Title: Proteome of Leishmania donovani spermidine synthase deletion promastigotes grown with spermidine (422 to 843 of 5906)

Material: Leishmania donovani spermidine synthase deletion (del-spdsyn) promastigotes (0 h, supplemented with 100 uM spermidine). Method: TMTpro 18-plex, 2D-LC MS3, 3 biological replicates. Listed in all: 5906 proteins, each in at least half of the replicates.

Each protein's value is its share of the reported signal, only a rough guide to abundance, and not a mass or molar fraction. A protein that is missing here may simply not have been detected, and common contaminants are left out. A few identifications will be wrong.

Gene	Name	Amount (%)
LDBPK_353390	6-phosphogluconate dehydrogenase, decarboxylating	0.051
LDBPK_365350	40S ribosomal protein SA, putative	0.051
LDBPK_180670	Uncharacterized protein	0.051
LDBPK_361580	Uncharacterized protein	0.051
LDBPK_050100	Serine/threonine-protein phosphatase	0.05
LDBPK_291190	Uncharacterized protein	0.05
LDBPK_131260	Uncharacterized protein	0.05
LDBPK_270930	Cysteine desulfurase	0.05
LDBPK_355310	Uncharacterized protein	0.05
LDBPK_200820	Vesicle-fusing ATPase	0.05
LDBPK_290860	Cysteine peptidase C (CPC)	0.05
LDBPK_290520	Cofilin-like protein	0.05
LDBPK_320020	Nuclear_segregation_protein_putative/GeneDB:LmjF. 32.0020	0.05
LDBPK_311770	Nucleosome assembly protein-like protein	0.05
LDBPK_281350	p450 reductase, putative	0.049
LDBPK_181090	Protein kinase A catalytic subunit	0.049
LDBPK_262670	Uncharacterized protein	0.049
LDBPK_353880	Proteasome subunit beta	0.049
LDBPK_312680	DNA-directed RNA polymerase subunit	0.049
LDBPK_261610	40S ribosomal protein S33, putative	0.049
LDBPK_221210	Farnesyl pyrophosphate synthase	0.049
LDBPK_361390	N-acetyltransferase subunit Nat1, putative	0.049
LDBPK_352200	Adenine aminohydrolase	0.049
LDBPK_040680	Ubiquitin-conjugating enzyme e2, putative	0.049
LDBPK_251220	40S ribosomal protein S25	0.049
LDBPK_333360	Coatomer subunit beta'	0.049
LDBPK_080570	Translation initiation factor-like protein	0.049
LDBPK_150170	Protein phosphatase 2C, putative	0.049
LDBPK_160910	Flagellar calcium-binding protein, putative	0.049
LDBPK_130990	Proteasome regulatory ATPase subunit 2, putative	0.048
LDBPK_020280	Soluble NSF attachment protein, SNAP family protein	0.048
LDBPK_365240	40S ribosomal protein SA, putative	0.048
LDBPK_210840	Proteasome regulatory non-ATP-ase subunit 5, putative	0.048
LDBPK_351230	Short chain dehydrogenase, putative	0.048
LDBPK_070210	Cytochrome c1, heme protein, mitochondrial, putative	0.048
LDBPK_324020	Myosin XXI	0.048
LDBPK_344230	Uncharacterized protein	0.047
LDBPK_020340	Proteasome regulatory non-ATPase subunit 6, putative	0.047
LDBPK_331130	Uncharacterized protein	0.047
LDBPK_190540	Methionine aminopeptidase	0.047
LDBPK_300580	Uncharacterized protein	0.047
LDBPK_320370	Uncharacterized protein	0.046
LDBPK_010480	Uncharacterized protein	0.046
LDBPK_160550	Aspartate carbamoyltransferase	0.046
LDBPK_366530	Chaperone protein DNAj, putative	0.046
LDBPK_060370	Glutamine synthetase, putative	0.046
LDBPK_362510	Methyltransferase	0.046
LDBPK_311230	RanBP2-type domain-containing protein	0.046
LDBPK_212200	Proteasome subunit alpha type	0.046
LDBPK_161380	Cytochrome c, putative	0.045
LDBPK_190710	Malate dehydrogenase	0.045
LDBPK_261690	Cytochrome c oxidase subunit V, putative	0.045
LDBPK_342440	RuvB-like helicase	0.045
LDBPK_351260	Thioredoxin-like protein	0.045
LDBPK_321430	G5-interacting protein	0.045
LDBPK_290160	Intraflagellar transport protein B2	0.045
LDBPK_180010	Kinetoplast polyadenylation/uridylation factor 1	0.045
LDBPK_271010	Intraflagellar transport protein IFT88, putative	0.045
LDBPK_040430	Calpain-like cysteine peptidase, putative	0.045
LDBPK_280240	Glycerol-3-phosphate dehydrogenase	0.045
LDBPK_360090	Leucine carboxyl methyltransferase 1	0.045
LDBPK_240270	Dynein intermediate-chain-like protein	0.045
LDBPK_320920	Phenylalanine--tRNA ligase	0.044
LDBPK_281940	Replication protein A subunit	0.044
LDBPK_231910	V-type proton ATPase subunit a	0.044
LDBPK_091300	AAA_11 domain-containing protein	0.044
LDBPK_190140	Protein kinase, putative	0.044
LDBPK_150720	Uncharacterized protein	0.044
LDBPK_110490	Cytochrome b5, putative	0.044
LDBPK_340010	Uncharacterized protein	0.044
LDBPK_360340	Proteasome subunit beta	0.044
LDBPK_201390	Coatomer subunit beta	0.044
LDBPK_111100	Lanosterol 14-alpha-demethylase, putative	0.044
LDBPK_040540	Tetratricopeptide repeat/TPR repeat, putative	0.044
LDBPK_180150	Protein-serine/threonine phosphatase	0.043
LDBPK_190020	Uncharacterized protein	0.043
LDBPK_262000	Uncharacterized protein	0.043
LDBPK_070700	P-type Ca(2+) transporter	0.043
LDBPK_212130	Centromere/microtubule binding protein cbf5, putative	0.043
LDBPK_281210	Guanine nucleotide-binding protein subunit beta-like protein	0.043
LDBPK_151170	Cyclic nucleotide-binding domain-containing protein	0.043
LDBPK_350990	Aldose 1-epimerase, putative	0.043
LDBPK_161170	Tyrosyl or methionyl-tRNA synthetase-like protein	0.043
LDBPK_220440	Proteasome regulatory ATPase subunit 1, putative	0.043
LDBPK_340600	Uncharacterized protein	0.043
LDBPK_365660	Branchpoint-bridging protein	0.042
LDBPK_111140	Protein transport protein Sec31, putative	0.042
LDBPK_060890	Bifunctional dihydrofolate reductase-thymidylate synthase	0.042
LDBPK_270790	Isovaleryl-coA dehydrogenase, putative	0.042
LDBPK_210770	ATP-binding cassette protein subfamily E, member 1, putative	0.042
LDBPK_292680	Serine/threonine-protein kinase, putative	0.042
LDBPK_343890	Ubiquitin carboxyl-terminal hydrolase	0.042
LDBPK_310580	Mevalonate kinase	0.042
LDBPK_051080	Phosphatidylinositol_4-phosphate_5-kinase_putativ e/GeneDB:LmjF.05.1080	0.042
LDBPK_220009	Heat shock protein DNAJ, putative	0.042
LDBPK_221370	40S ribosomal protein L14, putative	0.042
LDBPK_365570	Uncharacterized protein	0.042
LDBPK_332680	Isocitrate dehydrogenase	0.041
LDBPK_361710	Poly-zinc finger protein 2, putative	0.041
LDBPK_261000	Dynein heavy chain, putative	0.041
LDBPK_322960	Proteasome regulatory non-ATP-ase subunit, putative	0.041
LDBPK_343220	DNA topoisomerase I	0.041
LDBPK_300680	PDZ domain-containing protein	0.041
LDBPK_260780	Glutathione peroxidase	0.041
LDBPK_130390	RNA helicase, putative	0.041
LDBPK_291400	Carnitine/choline acetyltransferase, putative	0.041
LDBPK_281850	Proteasome regulatory non-ATP-ase subunit 2, putative	0.041
LDBPK_322330	CSN8_PSD8_EIF3K domain-containing protein	0.041
LDBPK_260290	Aminopeptidase	0.041
LDBPK_171350	RNA cytidine acetyltransferase	0.041
LDBPK_331470	Mitogen activated protein kinase, putative	0.041
LDBPK_131320	Ubiquitin-conjugating enzyme-like protein	0.04
LDBPK_365590	2-methoxy-6-polyprenyl-1,4-benzoquinol methylase, mitochondrial	0.04
LDBPK_366650	Rab-GAP TBC domain-containing protein	0.04
LDBPK_364570	Proteasome regulatory ATPase subunit	0.04
LDBPK_365410	Aldehyde dehydrogenase	0.04
LDBPK_091490	Uncharacterized protein	0.04
LDBPK_291000	Letm1 RBD domain-containing protein	0.04
LDBPK_131360	Squalene monooxygenase	0.04
LDBPK_323050	Uncharacterized protein	0.04
LDBPK_364670	Mitochondrial intermediate peptidase, putative	0.04
LDBPK_160240	Protein tyrosine phosphatase-like protein	0.04
LDBPK_321120	Dynein, putative	0.039
LDBPK_354620	SET domain family protein	0.039
LDBPK_161500	Uncharacterized protein	0.039
LDBPK_260940	60S ribosomal export protein NMD3	0.039
LDBPK_320080	Glycylpeptide N-tetradecanoyltransferase	0.039
LDBPK_240960	Uncharacterized protein	0.039
LDBPK_262400	Fibronectin type-III domain-containing protein	0.039
LDBPK_355300	Isopentenyl-diphosphate delta-isomerase, putative	0.039
LDBPK_270720	Uncharacterized protein	0.039
LDBPK_290940	Uncharacterized protein	0.039
LDBPK_342370	C2 domain-containing protein	0.039
LDBPK_101160	MIF4G domain-containing protein	0.038
LDBPK_201610	Phosphatase-like protein	0.038
LDBPK_110630	Aminopeptidase, putative	0.038
LDBPK_260020	Ribosome production factor 2 homolog	0.038
LDBPK_100560	Glycerol-3-phosphate dehydrogenase	0.038
LDBPK_290810	U-box domain protein, putative	0.038
LDBPK_240780	Malic enzyme	0.038
LDBPK_291090	Uncharacterized protein	0.038
LDBPK_332040	Phosphoribosylpyrophosphate synthetase, putative	0.038
LDBPK_212090	60S ribosomal protein L32	0.038
LDBPK_140240	HIT domain-containing protein	0.038
LDBPK_200630	CTP synthase	0.038
LDBPK_303430	Phosphoglycerate kinase	0.037
LDBPK_071030	Serine/threonine kinase, putative	0.037
LDBPK_131420	Pyrroline-5-carboxylate reductase	0.037
LDBPK_271540	BRO1 domain-containing protein	0.037
LDBPK_070250	Pitrilysin-like metalloprotease	0.037
LDBPK_040060	Uncharacterized protein	0.037
LDBPK_362260	DEAD box RNA helicase, putative	0.037
LDBPK_081100	ANAPC4_WD40 domain-containing protein	0.037
LDBPK_200980	1,2-dihydroxy-3-keto-5-methylthiopentene dioxygenase	0.037
LDBPK_363150	ATP-dependent RNA helicase, putative	0.037
LDBPK_150090	Heat shock protein HslVU, ATPase subunit HslU, putative	0.037
LDBPK_340170	Malate dehydrogenase	0.036
LDBPK_330340	ATP-binding cassette protein subfamily F, member 3, putative	0.036
LDBPK_120190	Proteasome regulatory ATPase subunittcc1l8.3, putative	0.036
LDBPK_363700	Uncharacterized protein	0.036
LDBPK_354940	TPR repeat family protein	0.036
LDBPK_291240	Tryparedoxin	0.036
LDBPK_171080	Uncharacterized protein	0.036
LDBPK_201320	Calpain-like cysteine peptidase, putative	0.036
LDBPK_180210	Aha1_N domain-containing protein	0.036
LDBPK_270980	Mitochondrial RNA binding protein 1	0.035
LDBPK_330660	Uncharacterized protein	0.035
LDBPK_101200	LsmAD domain-containing protein	0.035
LDBPK_281240	Electron transfer flavoprotein subunit alpha	0.035
KYNU	Kynureninase	0.035
LDBPK_271580	MEX67-like NTF2-like domain-containing protein	0.035
LDBPK_081220	Dimethylargininase	0.035
LDBPK_261790	HEAT repeat-containing protein 1	0.035
LDBPK_180560	V-type proton ATPase subunit C	0.035
LDBPK_210700	Phosphoglucomutase (alpha-D-glucose-1,6-bisphosphate-dependent)	0.035
LDBPK_110410	Ribosome biogenesis protein BOP1 homolog	0.035
LDBPK_040960	Adenylate kinase, putative	0.035
LDBPK_280570	40S ribosomal protein S26	0.035
LDBPK_301440	N-acyl-L-amino acid amidohydrolase, putative	0.035
LDBPK_310260	ATP-dependent RNA helicase, putative	0.035
LDBPK_351240	Short chain dehydrogenase, putative	0.034
LDBPK_030150	ATP-binding cassette protein subfamily F, member 1, putative	0.034
LDBPK_260310	Methenyltetrahydrofolate cyclohydrolase	0.034
LDBPK_050040	Paraflagellar rod component par4, putative	0.034
LDBPK_251920	Not1 N-terminal domain, CCR4-Not complex component family protein	0.034
LDBPK_040440	Adenylosuccinate lyase	0.034
LDBPK_151500	Proliferating cell nuclear antigen	0.034
LDBPK_131010	Uncharacterized protein	0.034
LDBPK_080900	Dpy-30 motif family protein	0.034
LDBPK_340250	IFT81_CH domain-containing protein	0.034
LDBPK_363250	ATP synthase, putative	0.034
LDBPK_101280	Flagellar protofilament ribbon protein-like protein	0.034
LDBPK_363240	Thioredoxin domain-containing protein	0.034
LDBPK_070240	Methionine synthase	0.034
LDBPK_211530	Vesicule-associated membrane protein, putative	0.034
LDBPK_282220	Mitochondrial DEAD box protein, putative	0.034
EIF6	Eukaryotic translation initiation factor 6	0.034
LDBPK_030580	Arginine N-methyltransferase, putative	0.034
LDBPK_271950	Branched-chain amino acid aminotransferase, putative	0.034
LDBPK_100540	Mitogen-activated protein kinase	0.034
LDBPK_351470	Uncharacterized protein	0.034
LDBPK_201330	Uncharacterized protein	0.034
LDBPK_282080	X-pro, dipeptidyl-peptidase,serine peptidase, Clan SC, family S15, putative	0.034
LDBPK_171340	Tetratricopeptide repeat family protein	0.033
LDBPK_344250	Cyclic nucleotide-binding domain-containing protein	0.033
LDBPK_010510	Long chain fatty acid CoA ligase, putative	0.033
LDBPK_210980	Hypoxanthine phosphoribosyltransferase	0.033
LDBPK_010310	Acidocalcisomal exopolyphosphatase, putative	0.033
LDBPK_070470	Paraflagellar rod family protein	0.033
LDBPK_302360	Sphingosine phosphate lyase-like protein, putative	0.033
LDBPK_080420	Guanine nucleotide-binding protein subunit beta-like protein	0.033
LDBPK_354920	Uncharacterized protein	0.033
LDBPK_302860	Uncharacterized protein	0.033
LDBPK_260120	Adenine phosphoribosyltransferase	0.033
LDBPK_283090	Malate dehydrogenase	0.033
LDBPK_301810	ASH domain-containing protein	0.033
LDBPK_363550	60S ribosomal protein L29	0.033
LDBPK_310200	Nucleolar protein, putative	0.033
LDBPK_282120	Uncharacterized protein	0.033
LDBPK_140180	Carboxypeptidase, putative	0.033
LDBPK_300380	Phosphatase 2C, putative	0.033
LDBPK_210550	DnaJ protein, putative	0.032
LDBPK_353070	1-alkyl-2-acetylglycerophosphocholine esterase	0.032
LDBPK_160960	Sucrose-phosphate synthase-like protein	0.032
LDBPK_363020	40S ribosomal protein S24	0.032
LDBPK_260790	Asparagine synthetase a, putative	0.032
LDBPK_365010	Paraflagellar rod component, putative	0.032
LDBPK_050450	Uncharacterized protein	0.032
LDBPK_211880	Uncharacterized protein	0.032
LDBPK_130960	NADH-cytochrome b5 reductase	0.032
LDBPK_320320	Intraflagellar transport protein 140	0.032
LDBPK_320050	Protein transport protein Sec13, putative	0.032
LDBPK_342530	RRM domain-containing protein	0.032
LDBPK_041170	Fructose-bisphosphatase	0.032
LDBPK_110850	Alpha/beta hydrolase family, putative	0.032
LDBPK_271140	Uncharacterized protein	0.032
LDBPK_140250	Signal sequence receptor subunit gamma	0.032
LDBPK_332590	Uncharacterized protein	0.032
LDBPK_060760	Threonine ammonia-lyase	0.032
LDBPK_120730	NADH:flavin oxidoreductase/NADH oxidase, putative	0.032
LDBPK_050350	N(1),N(8)-bis(glutathionyl)spermidine reductase	0.032
LDBPK_231850	TPH domain-containing protein	0.031
LDBPK_320660	AMMECR1 domain-containing protein	0.031
LDBPK_240790	Malic enzyme, putative	0.031
LDBPK_360680	Mitochondrial ATP synthase epsilon chain	0.031
LDBPK_320710	OSM3-like kinesin, putative	0.031
LDBPK_170660	P-type ATPase, putative	0.031
LDBPK_340120	Adenylate kinase, putative	0.031
LDBPK_100960	Small GTP-binding protein Rab11, putative	0.031
LDBPK_361050	40S ribosomal protein S10, putative	0.031
LDBPK_280110	Proteasome subunit beta	0.031
LDBPK_181140	Ras-related protein rab-5, putative	0.031
LDBPK_190520	IQ calmodulin-binding motif family protein	0.031
LDBPK_231120	Cytosolic leucyl aminopeptidase	0.031
LDBPK_271940	D-lactate dehydrogenase-like protein	0.031
LDBPK_354780	Hsp70 family protein	0.031
LDBPK_151540	Phosphodiesterase	0.031
LDBPK_170300	Cystathionine beta-synthase	0.031
LDBPK_271800	Uncharacterized protein	0.031
LDBPK_365620	NADH dehydrogenase, putative	0.031
LDBPK_190800	ATP-binding cassette protein subfamily F, member 2, putative	0.031
LDBPK_341060	p-glycoprotein	0.031
LDBPK_351490	Arginase	0.03
LDBPK_220013	Glutamine amidotransferase	0.03
LDBPK_170890	Kinesin-like protein	0.03
LDBPK_312350	ADP-ribosylation factor, putative	0.03
LDBPK_363750	Cysteine synthase	0.03
LDBPK_190320	Intraflagellar transport protein component, putative	0.03
LDBPK_120580	Alanine transaminase	0.03
LDBPK_030500	RRM domain-containing protein	0.03
LDBPK_190440	Nucleosome assembly protein, putative	0.03
LDBPK_270390	Nucleoporin, putative	0.03
LDBPK_272520	Cysteine peptidase, Clan CA, family C2, putative	0.03
LDBPK_350070	Prohibitin	0.03
LDBPK_090570	Uncharacterized protein	0.03
LDBPK_310170	DNA-directed RNA polymerase subunit beta	0.03
LDBPK_040400	Uncharacterized protein	0.03
LDBPK_110590	mRNA (guanine-N(7))-methyltransferase	0.029
LDBPK_321150	HECT-type E3 ubiquitin transferase	0.029
LDBPK_310150	Ubiquitin carboxyl-terminal hydrolase	0.029
LDBPK_111030	Uncharacterized protein	0.029
LDBPK_221350	ATP-dependent DEAD/H RNA helicase, putative	0.029
LDBPK_201350	Calpain-like cysteine peptidase, putative	0.029
LDBPK_291570	Uncharacterized protein	0.029
LDBPK_251670	Uncharacterized protein	0.029
LDBPK_302920	Aldehyde dehydrogenase, putative	0.029
LDBPK_211590	V-type proton ATPase subunit H	0.029
LDBPK_313210	Phosphoglycan beta 1,3 galactosyltransferase 5	0.029
LDBPK_340210	Uncharacterized protein	0.029
LDBPK_221220	Intraflagellar transport protein-like protein	0.029
LDBPK_361670	Proteasome subunit alpha type	0.029
LDBPK_322310	V-SNARE coiled-coil homology domain-containing protein	0.029
LDBPK_030520	26S protease regulatory subunit, putative	0.028
LDBPK_281390	Phenylalanine-4-hydroxylase, putative	0.028
LDBPK_351220	ARMET_C domain-containing protein	0.028
LDBPK_312320	3,2-trans-enoyl-CoA isomerase, mitochondrial, putative	0.028
LDBPK_150040	Uncharacterized protein	0.028
LDBPK_310010	5-methyltetrahydropteroyltriglutamate--homocysteine S-methyltransferase	0.028
LDBPK_323230	Serine/threonine-protein phosphatase	0.028
LDBPK_242320	Hypothetical predicted multi-pass transmembrane protein	0.028
LDBPK_240420	Ubiquitin carboxyl-terminal hydrolase	0.028
LDBPK_354000	PRP8 protein homologue, putative	0.028
LDBPK_340400	Uncharacterized protein	0.028
LDBPK_110810	EF-hand domain-containing protein	0.028
LDBPK_041190	RNA-binding protein, putative	0.028
LDBPK_340670	26S proteasome regulatory subunit RPN11	0.028
LDBPK_171470	L-gulonolactone oxidase, putative	0.028
LDBPK_120610	Serine/threonine-protein phosphatase	0.028
LDBPK_091180	Mitochondrial RNA binding protein 2	0.028
LDBPK_331710	Peptidase M20/M25/M40, putative	0.028
LDBPK_280730	Serine/threonine-protein phosphatase	0.028
LDBPK_070380	Uncharacterized protein	0.028
LDBPK_250290	Uncharacterized protein	0.028
LDBPK_303480	Uncharacterized protein	0.027
LDBPK_363940	40S ribosomal protein S27-1, putative	0.027
LDBPK_360050	PUF1, putative	0.027
LDBPK_272220	Transcription elongation regulator-like protein	0.027
LDBPK_354790	Glycine cleavage system H protein	0.027
LDBPK_260370	Uncharacterized protein	0.027
LDBPK_363960	Nascent polypeptide-associated complex subunit beta	0.027
LDBPK_343810	Nucleolar protein family a member-like protein	0.027
LDBPK_161280	Uncharacterized protein	0.027
LDBPK_170780	VID27 domain-containing protein	0.027
LDBPK_230380	V-type proton ATPase subunit G	0.027
LDBPK_282050	Zinc transporter, putative	0.027
LDBPK_321260	Proteasome regulatory non-ATP-ase subunit, putative	0.027
LDBPK_331440	Complex1_LYR_dom domain-containing protein	0.027
LDBPK_044360	2-Hacid_dh_C domain-containing protein	0.027
LDBPK_230310	Pteridine reductase 1	0.027
LDBPK_241970	Guanine nucleotide-binding protein subunit beta-like protein	0.027
LDBPK_332750	Mitochondrial processing peptidase alpha subunit, putative	0.027
LDBPK_290060	Tryptophanyl-tRNA synthetase	0.027
LDBPK_343210	Cleavage and polyadenylation specificity factor, putative	0.027
LDBPK_180020	Diphosphomevalonate decarboxylase	0.027
LDBPK_141400	Serine hydroxymethyltransferase	0.027
LDBPK_101110	RNA-binding protein-like protein	0.027
LDBPK_190300	RNA binding protein	0.026
LDBPK_364480	Uncharacterized protein	0.026
LDBPK_180090	Alpha glucosidase II subunit, putative	0.026
LDBPK_040030	cAMP-specific phosphodiesterase, putative	0.026
LDBPK_240370	Aspartate aminotransferase, putative	0.026
LDBPK_343530	Serine palmitoyltransferase-like protein	0.026
LDBPK_240740	Signal recognition particle 54 kDa protein	0.026
LDBPK_171020	ATP-dependent RNA helicase, putative	0.026
LDBPK_322410	CS domain-containing protein	0.026
LDBPK_201640	Ribosome biogenesis protein, putative	0.026
LDBPK_200720	Serine/threonine protein phosphatase 2A regulatory subunit, putative	0.026
LDBPK_292250	C-8 sterol isomerase-like protein	0.026
LDBPK_360030	Uncharacterized protein	0.026
LDBPK_161710	Prohibitin	0.026
LDBPK_332500	Nucleoporin	0.026
LDBPK_201220	Calpain-like cysteine peptidase, putative	0.026
LDBPK_220930	Dynein heavy chain, cytosolic, putative	0.026
LDBPK_340510	Importin beta-1 subunit, putative	0.026
LDBPK_120030	Proteasome subunit beta	0.026
LDBPK_303640	Serine/threonine-protein kinase, putative	0.026
LDBPK_230610	Uncharacterized protein	0.026
LDBPK_180990	UTP--glucose-1-phosphate uridylyltransferase	0.026
LDBPK_354910	Proteasome subunit alpha type	0.026
LDBPK_365830	G-actin binding protein, putative	0.026
LDBPK_361010	Dynein heavy chain, putative	0.026
LDBPK_352470	Phosphoinositide-binding protein, putative	0.026
LDBPK_291260	EF-hand domain-containing protein	0.026
LDBPK_281960	Probable methylthioribulose-1-phosphate dehydratase	0.026
LDBPK_321400	Cleavage and polyadenylation specificity factor-like protein	0.026
LDBPK_343140	D-Tyr-tRNA(Tyr) deacylase, putative	0.026
LDBPK_291950	Dihydrolipoamide dehydrogenase, putative	0.026
LDBPK_140130	Nucleoside hydrolase-like protein	0.026
LDBPK_321320	CRAL-TRIO domain-containing protein	0.026
LDBPK_080010	Structural maintenance of chromosomes protein	0.026
LDBPK_150640	CRAL-TRIO domain-containing protein	0.026
LDBPK_353250	RRM domain-containing protein	0.026
LDBPK_080030	Vesicle-associated membrane protein, putative	0.026
LDBPK_170970	Uncharacterized protein	0.026
LDBPK_130290	Flagellar radial spoke protein, putative	0.025
LDBPK_260600	Uncharacterized protein	0.025
LDBPK_301180	Importin subunit alpha	0.025
LDBPK_100900	Nuclear transport factor 2, putative	0.025
LDBPK_301070	Ubiquitin fusion degradation protein 2, putative	0.025
LDBPK_240850	Uncharacterized protein	0.025
LDBPK_050140	RNA helicase	0.025
LDBPK_100940	Peptidylprolyl isomerase	0.025
LDBPK_230020	CCR4-NOT transcription complex subunit 11	0.025
LDBPK_251120	RRM domain-containing protein	0.025
LDBPK_366280	Ubiquitin thioesterase OTU1	0.025
LDBPK_110640	Aminopeptidase, putative	0.025
LDBPK_170230	ER membrane protein complex subunit 2	0.025
LDBPK_190180	HTH cro/C1-type domain-containing protein	0.025
LDBPK_361060	Intraflagellar transport protein 122 homolog	0.025
LDBPK_251600	Mitochondrial RNA binding complex 1 subunit	0.025
LDBPK_352040	60S ribosomal protein L32	0.025
LDBPK_140840	Uncharacterized protein	0.025
LDBPK_350360	Enoyl-CoA hydratase/isomerase family protein, conserved	0.025
LDBPK_060580	Deoxyuridine triphosphatase, putative	0.025
LDBPK_010490	Fatty acyl CoA syntetase 1, putative	0.025
LDBPK_271630	Uncharacterized protein	0.025
LDBPK_342400	Uncharacterized protein	0.025
LDBPK_210610	Dihydrolipoamide acetyltransferaselike protein	0.024
LDBPK_100920	Histone H3	0.024
LDBPK_210960	Methionine aminopeptidase 2	0.024
LDBPK_110470	Pumilio-repeat, RNA-binding protein, putative	0.024
LDBPK_292740	SAM domain-containing protein	0.024
LDBPK_367080	AP complex subunit beta	0.024
LDBPK_310240	TPR/MLP1/MLP2-like family protein	0.024
LDBPK_282450	DNA topoisomerase 2	0.024
LDBPK_351820	Uncharacterized protein	0.024
LDBPK_251170	Cytochrome c oxidase VII, putative	0.024
LDBPK_020330	Casein kinase II, alpha chain, putative	0.024
LDBPK_071290	Uncharacterized protein	0.024
LDBPK_130410	Uncharacterized protein	0.024
LDBPK_060140	Proteasome subunit beta	0.024
LDBPK_120340	Uncharacterized protein	0.024
LDBPK_366360	Uncharacterized protein	0.024
LDBPK_312410	p-nitrophenylphosphatase, putative	0.024
LDBPK_070150	Acyl-CoA dehydrogenase, mitochondrial, putative	0.024
LDBPK_040770	Nascent polypeptide associated complex subunit-like protein, copy 1	0.024
LDBPK_332660	NUC173 domain-containing protein	0.024
LDBPK_300250	Ubiquitin hydrolase, putative	0.024
LDBPK_363970	Uncharacterized protein	0.024
LDBPK_240530	DNAJ domain protein, putative	0.024
LDBPK_365690	Uncharacterized protein	0.024
LDBPK_131250	AAA domain/Dpy-30 motif containing protein, putative	0.024